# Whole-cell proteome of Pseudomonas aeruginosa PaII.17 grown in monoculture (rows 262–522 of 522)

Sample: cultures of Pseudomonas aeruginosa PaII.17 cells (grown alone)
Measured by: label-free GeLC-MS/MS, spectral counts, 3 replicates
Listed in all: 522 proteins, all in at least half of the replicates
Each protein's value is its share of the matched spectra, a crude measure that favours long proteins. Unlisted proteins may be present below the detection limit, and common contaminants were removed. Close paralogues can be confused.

WP_247072946.1 WYL domain-containing protein [0.078%]
WP_023084576.1 enoyl-CoA hydratase/isomerase family protein [0.078%]
rluB Ribosomal large subunit pseudouridine synthase B [0.078%]
WP_281439593.1 D-hexose-6-phosphate mutarotase [0.078%]
uvrB UvrABC system protein B [0.075%]
WP_023083895.1 thymidylate synthase [0.075%]
fdxA Ferredoxin 1 [0.075%]
WP_247072950.1 DUF262 and DUF1524 domain-containing protein [0.075%]
fumC1 Fumarate hydratase class II 1 [0.075%]
WP_080911663.1 molybdate ABC transporter substrate-binding protein [0.071%]
secY Protein translocase subunit SecY [0.071%]
WP_080911439.1 tRNA preQ1(34) S-adenosylmethionine ribosyltransferase-isomerase QueA [0.071%]
acpP1 Acyl carrier protein 1 [0.071%]
WP_155684459.1 ATP-binding protein [0.071%]
WP_003112509.1 hypothetical protein [0.071%]
hslO 33 kDa chaperonin [0.071%]
pilI Protein PilI [0.068%]
purE N5-carboxyaminoimidazole ribonucleotide mutase [0.068%]
WP_043555803.1 bifunctional phosphopantothenoylcysteine decarboxylase/phosphopantothenate--cysteine ligase CoaBC [0.068%]
WP_031755693.1 Na(+)-translocating NADH-quinone reductase subunit C [0.068%]
ppiA Peptidyl-prolyl cis-trans isomerase A [0.068%]
cysG Siroheme synthase [0.068%]
WP_003082587.1 TonB-dependent vitamin B12 receptor [0.065%]
WP_003110889.1 penicillin-binding protein 1A [0.065%]
PA1579 Uncharacterized protein PA1579 [0.064%]
dctD C4-dicarboxylate transport transcriptional regulatory protein DctD [0.064%]
glpR Glycerol-3-phosphate regulon repressor [0.061%]
phoU Phosphate-specific transport system accessory protein PhoU homolog [0.061%]
WP_080911628.1 dihydrolipoamide acetyltransferase family protein [0.061%]
WP_033984869.1 2-hydroxyacid dehydrogenase [0.061%]
WP_124184244.1 DUF2076 domain-containing protein [0.061%]
trmJ tRNA (cytidine/uridine/adenosine-2'-O-)-methyltransferase TrmJ [0.061%]
WP_247073010.1 DNA polymerase III subunit gamma/tau [0.061%]
parE DNA topoisomerase 4 subunit B [0.061%]
gloA Lactoylglutathione lyase [0.061%]
WP_031634189.1 acyl-CoA dehydrogenase family protein [0.061%]
WP_155664641.1 4-hydroxythreonine-4-phosphate dehydrogenase PdxA [0.058%]
sutA Transcriptional regulator SutA [0.058%]
PA5217 Probable binding protein component of ABC iron transporter PA5217 [0.058%]
ptsN Nitrogen regulatory protein [0.058%]
WP_009313819.1 transcription-repair coupling factor [0.058%]
qor Quinone oxidoreductase [0.058%]
WP_031643031.1 methyl-accepting chemotaxis protein [0.058%]
tolR Tol-Pal system protein TolR [0.058%]
WP_009877011.1 MetQ/NlpA family ABC transporter substrate-binding protein [0.058%]
WP_218035733.1 NAD(P)H-quinone oxidoreductase [0.058%]
bkdA1 2-oxoisovalerate dehydrogenase subunit alpha [0.058%]
nirM Cytochrome c-551 [0.054%]
WP_247073082.1 D-serine ammonia-lyase [0.054%]
WP_080911902.1 chorismate lyase [0.054%]
WP_167756969.1 Wzz/FepE/Etk N-terminal domain-containing protein [0.054%]
nuoE NADH-quinone oxidoreductase subunit E [0.054%]
WP_247072910.1 ribonuclease T [0.054%]
glk Glucokinase [0.054%]
WP_023875868.1 DUF853 family protein [0.051%]
WP_031642923.1 DUF2066 domain-containing protein [0.051%]
WP_058131396.1 methyl-accepting chemotaxis protein [0.051%]
WP_247072820.1 16S rRNA (guanine(527)-N(7))-methyltransferase RsmG [0.051%]
WP_088145152.1 phosphatidic acid-binding protein [0.051%]
WP_080911371.1 SDR family oxidoreductase [0.051%]
WP_033994183.1 esterase-like activity of phytase family protein [0.051%]
WP_031631481.1 ABC transporter substrate-binding protein [0.051%]
WP_023107845.1 type 4a pilus minor pilin PilE [0.051%]
WP_034033589.1 NAD(P)-dependent oxidoreductase [0.051%]
fliM Flagellar motor switch protein FliM [0.051%]
WP_281439767.1 ABC-type transport auxiliary lipoprotein family protein [0.048%]
gmk Guanylate kinase [0.048%]
exsA HTH-type transcriptional regulator ExsA [0.048%]
WP_033962893.1 hypothetical protein [0.048%]
WP_247072797.1 alkyl hydroperoxide reductase subunit F [0.047%]
amrZ Transcription factor AmrZ [0.047%]
uppS Ditrans,polycis-undecaprenyl-diphosphate synthase ((2E,6E)-farnesyl-diphosphate specific) [0.044%]
WP_080911817.1 c-type cytochrome [0.044%]
cheY Chemotaxis protein CheY [0.044%]
WP_247073053.1 virulence-associated V antigen [0.044%]
WP_023113414.1 T3SS effector bifunctional cytotoxin exoenzyme T [0.044%]
WP_220274326.1 glycine oxidase ThiO [0.044%]
sseA Probable 3-mercaptopyruvate sulfurtransferase [0.044%]
WP_028681064.1 NAD(P)H:quinone oxidoreductase [0.044%]
WP_023875119.1 DNA polymerase III subunit delta' [0.044%]
fleR Response regulator protein FleR [0.044%]
PA5198 Murein tetrapeptide carboxypeptidase [0.044%]
WP_058168978.1 glycosyltransferase [0.044%]
fdx 2Fe-2S ferredoxin [0.041%]
WP_003095479.1 PsiF family protein [0.041%]
WP_247072777.1 [0.041%]
algB Alginate biosynthesis transcriptional regulatory protein AlgB [0.041%]
mexB Multidrug resistance protein MexB [0.041%]
exoS Secreted exoenzyme S [0.041%]
WP_034074687.1 DUF1090 domain-containing protein [0.041%]
mscL Large-conductance mechanosensitive channel [0.041%]
WP_263870359.1 glutamine synthetase family protein [0.041%]
exsC Transcriptional anti-antiactivator ExsC [0.041%]
WP_121379823.1 LLM class flavin-dependent oxidoreductase [0.041%]
WP_247072790.1 cAMP-binding protein CbpA [0.041%]
aroQ1 3-dehydroquinate dehydratase 1 [0.041%]
WP_247073009.1 recombinase family protein [0.041%]
WP_263300502.1 low-specificity L-threonine aldolase [0.041%]
WP_031635309.1 aldehyde dehydrogenase family protein, partial [0.041%]
WP_003120562.1 succinyl-diaminopimelate desuccinylase [0.041%]
WP_016253070.1 phosphoenolpyruvate carboxylase [0.037%]
WP_023107293.1 lipid IV(A) 3-deoxy-D-manno-octulosonic acid transferase [0.037%]
waaC Lipopolysaccharide heptosyltransferase 1 [0.037%]
calB Probable coniferyl aldehyde dehydrogenase [0.037%]
WP_043176669.1 hotdog fold thioesterase [0.037%]
WP_080911498.1 DUF1302 domain-containing protein [0.037%]
folX Dihydroneopterin triphosphate 2'-epimerase [0.037%]
thiE Thiamine-phosphate synthase [0.034%]
WP_080911494.1 nucleoside-diphosphate sugar epimerase/dehydratase [0.034%]
dusA tRNA-dihydrouridine(20/20a) synthase [0.034%]
WP_247072975.1 hypothetical protein [0.034%]
WP_033867738.1 tryptophan synthase subunit alpha [0.034%]
WP_015502710.1 3-deoxy-7-phosphoheptulonate synthase class II [0.034%]
WP_080911437.1 LPS export ABC transporter permease LptF [0.034%]
WP_080911805.1 alpha-2-macroglobulin MagD [0.034%]
WP_281439681.1 NAD-dependent epimerase/dehydratase family protein [0.034%]
fliA RNA polymerase sigma factor FliA [0.034%]
WP_080911483.1 TRZ/ATZ family hydrolase [0.034%]
prmB Ribosomal protein uL3 glutamine methyltransferase [0.034%]
mcpN Methyl-accepting chemotaxis protein McpN [0.034%]
tsaD tRNA N6-adenosine threonylcarbamoyltransferase [0.034%]
astA Arginine N-succinyltransferase subunit alpha [0.031%]
WP_281439677.1 DNA methyltransferase [0.031%]
rpoS RNA polymerase sigma factor RpoS [0.031%]
WP_080911696.1 thiol:disulfide interchange protein DsbE [0.031%]
WP_080911771.1 M14 family metallopeptidase [0.031%]
WP_080911430.1 SDR family oxidoreductase [0.031%]
WP_058160194.1 thiopurine S-methyltransferase [0.031%]
WP_033937521.1 efflux system transcriptional repressor MexL [0.031%]
rluD Ribosomal large subunit pseudouridine synthase D [0.031%]
WP_043174653.1 Nif3-like dinuclear metal center hexameric protein [0.031%]
WP_196240732.1 autotransporter domain-containing protein [0.031%]
nudC NAD-capped RNA hydrolase NudC [0.03%]
lolD Lipoprotein-releasing system ATP-binding protein LolD [0.03%]
anr Transcriptional activator protein anr [0.03%]
pstB Phosphate import ATP-binding protein PstB [0.03%]
WP_003085173.1 phage tail sheath family protein [0.027%]
WP_198429454.1 zinc ABC transporter substrate-binding protein [0.027%]
opgH Glucans biosynthesis glucosyltransferase H [0.027%]
WP_155680484.1 M14 family metallopeptidase [0.027%]
WP_003109791.1 M23 family metallopeptidase [0.027%]
WP_080911847.1 3-oxoacyl-ACP reductase [0.027%]
mnmE tRNA modification GTPase MnmE [0.027%]
WP_031693140.1 glutamate synthase large subunit [0.027%]
argR HTH-type transcriptional regulator ArgR [0.027%]
tesA Esterase TesA [0.027%]
WP_003103183.1 acireductone synthase [0.027%]
rsfS Ribosomal silencing factor RsfS [0.027%]
WP_247073021.1 UDP-2,4-diacetamido-2,4,6-trideoxy-beta-L-altropyranose hydrolase [0.027%]
PA3435 Uncharacterized protein PA3435 [0.027%]
phoB Phosphate regulon transcriptional regulatory protein PhoB [0.027%]
lnt Apolipoprotein N-acyltransferase [0.027%]
WP_073660737.1 4-hydroxy-3-polyprenylbenzoate decarboxylase [0.027%]
rsgA Small ribosomal subunit biogenesis GTPase RsgA [0.027%]
WP_155936033.1 SDR family oxidoreductase [0.027%]
WP_080911872.1 lipopolysaccharide kinase InaA family protein [0.024%]
WP_126896268.1 type I restriction endonuclease subunit R [0.024%]
WP_247073197.1 LysR substrate-binding domain-containing protein [0.024%]
WP_080911616.1 gluconokinase, GntK/IdnK-type [0.024%]
WP_080911489.1 pseudaminic acid cytidylyltransferase [0.024%]
WP_080911870.1 PIG-L family deacetylase [0.024%]
nirQ Denitrification regulatory protein NirQ [0.024%]
PA0392 Uncharacterized protein PA0392 [0.024%]
WP_247072941.1 hypothetical protein [0.024%]
rnhB Ribonuclease HII [0.024%]
fliN Flagellar motor switch protein FliN [0.024%]
WP_034003239.1 DUF4124 domain-containing protein [0.024%]
WP_025271130.1 TldD/PmbA family protein [0.024%]
WP_003112511.1 short chain dehydrogenase [0.024%]
WP_023106056.1 cytochrome b [0.024%]
mtnB Methylthioribulose-1-phosphate dehydratase [0.024%]
trpB Tryptophan synthase beta chain [0.024%]
ggt Glutathione hydrolase proenzyme [0.024%]
WP_080911666.1 methionine synthase [0.024%]
WP_058150325.1 type I restriction-modification system subunit M [0.024%]
WP_023434552.1 carboxy-S-adenosyl-L-methionine synthase CmoA [0.024%]
WP_080911868.1 NAD(P)H-hydrate dehydratase [0.02%]
WP_003095777.1 glycosyltransferase family 4 protein [0.02%]
WP_080911653.1 ribokinase [0.02%]
PA0394 Pyridoxal phosphate homeostasis protein [0.02%]
WP_080911813.1 type IV prepilin peptidase/methyltransferase PilD [0.02%]
WP_247072942.1 DUF87 domain-containing protein [0.02%]
WP_155680479.1 hypothetical protein [0.02%]
WP_080911889.1 3'(2'),5'-bisphosphate nucleotidase CysQ [0.02%]
WP_023875097.1 MarR family transcriptional regulator [0.02%]
WP_080911372.1 SPOR domain-containing protein [0.02%]
PA3753 Uncharacterized protein PA3753 [0.02%]
WP_033985293.1 L-lactate dehydrogenase LldA [0.02%]
WP_003109317.1 DUF2845 domain-containing protein [0.02%]
ureC Urease subunit alpha [0.02%]
WP_058836811.1 serine hydroxymethyltransferase [0.02%]
kynA Tryptophan 2,3-dioxygenase [0.02%]
nadB L-aspartate oxidase [0.02%]
gmd GDP-mannose 4,6-dehydratase [0.02%]
WP_020751085.1 ABC transporter substrate-binding protein [0.02%]
hexR HTH-type transcriptional regulator HexR [0.02%]
WP_023125349.1 anaerobic/virulence modulator AnvM [0.02%]
WP_023129145.1 DUF3426 domain-containing protein [0.02%]
PLES_09661 Putative 3-methyladenine DNA glycosylase [0.02%]
ptsH Phosphocarrier protein HPr [0.02%]
WP_080911733.1 hypothetical protein [0.02%]
WP_080911340.1 hypothetical protein [0.02%]
WP_019371629.1 23S rRNA pseudouridine(955/2504/2580) synthase RluC [0.017%]
WP_073652676.1 lysine-specific pyridoxal 5'-phosphate-dependent carboxylase LdcA [0.017%]
dppD Di/tripeptide transport ATP-binding protein DppD [0.017%]
WP_034026619.1 cob(I)yrinic acid a,c-diamide adenosyltransferase [0.017%]
WP_088170784.1 3-carboxy-cis,cis-muconate cycloisomerase [0.017%]
WP_080911871.1 lipopolysaccharide kinase InaA family protein [0.017%]
gntR HTH-type transcriptional regulator GntR [0.017%]
WP_281439557.1 translation initiation factor Sui1 [0.017%]
gatC Glutamyl-tRNA(Gln) amidotransferase subunit C [0.017%]
WP_132492066.1 methyl-accepting chemotaxis protein PctC [0.017%]
WP_080911886.1 A/G-specific adenine glycosylase [0.017%]
fliS Flagellar secretion chaperone FliSA [0.017%]
WP_155687195.1 murein transglycosylase A [0.017%]
WP_272482088.1 aldehyde dehydrogenase family protein [0.017%]
WP_080911830.1 glutamate racemase [0.017%]
WP_080911335.1 type 4 fimbrial methyltransferase PilK [0.017%]
WP_058131394.1 NO-inducible flavohemoprotein [0.017%]
braG High-affinity branched-chain amino acid transport ATP-binding protein BraG [0.017%]
WP_031633468.1 imidazolonepropionase [0.017%]
WP_023132115.1 beta-ketoacyl-ACP synthase II [0.017%]
WP_015502926.1 cytochrome c [0.017%]
WP_080911818.1 multidrug efflux RND transporter permease subunit MexD [0.017%]
WP_126473179.1 CinA family protein [0.014%]
WP_105750867.1 branched-chain amino acid ABC transporter substrate-binding protein [0.014%]
katB Catalase [0.014%]
ubiX Flavin prenyltransferase UbiX [0.014%]
cobQ Cobyric acid synthase [0.014%]
WP_281439716.1 mucoidy inhibitor MuiA [0.014%]
WP_073653042.1 PA5502 family lipoprotein [0.014%]
WP_247073101.1 glycosyltransferase family 4 protein [0.014%]
WP_247073014.1 LysR family transcriptional regulator [0.014%]
WP_023126261.1 2-oxo-4-hydroxy-4-carboxy-5-ureidoimidazoline decarboxylase [0.014%]
ubiB Probable protein kinase UbiB [0.014%]
WP_247073129.1 biotin carboxylase N-terminal domain-containing protein, partial [0.014%]
WP_247072827.1 outer membrane assembly lipoprotein YfiO [0.014%]
WP_080911808.1 peptide ABC transporter ATP-binding protein [0.014%]
WP_126896269.1 restriction endonuclease subunit S [0.014%]
WP_079993250.1 chromosome partitioning protein ParA [0.014%]
WP_034021729.1 multidrug efflux RND transporter periplasmic adaptor subunit MexX [0.014%]
WP_034012643.1 50S ribosomal protein L11 methyltransferase [0.014%]
WP_247072951.1 AAA domain-containing protein [0.014%]
WP_080911644.1 cyanase [0.014%]
pheC Cyclohexadienyl dehydratase [0.014%]
cobB Hydrogenobyrinate a,c-diamide synthase [0.014%]
WP_031642932.1 AcvB/VirJ family lysyl-phosphatidylglycerol hydrolase [0.014%]
sfsA Sugar fermentation stimulation protein homolog [0.014%]
hutF Formimidoylglutamate deiminase [0.014%]
WP_034073596.1 hypothetical protein [0.014%]
WP_080911882.1 murein hydrolase activator EnvC [0.014%]
murU N-acetylmuramate alpha-1-phosphate uridylyltransferase [0.01%]
WP_016254127.1 ATP-binding protein [0.01%]
WP_202636597.1 precorrin-3B C(17)-methyltransferase [0.01%]
radA DNA repair protein RadA [0.01%]
bioD ATP-dependent dethiobiotin synthetase BioD [0.01%]
WP_080911734.1 FkbM family methyltransferase [0.01%]
WP_019372045.1 sugar diacid recognition domain-containing protein [0.01%]
WP_033942299.1 class I SAM-dependent methyltransferase [0.01%]
PA1204 NAD(P)H-dependent FMN reductase PA1204 [0.01%]
WP_033940923.1 dihydropyrimidinase [0.01%]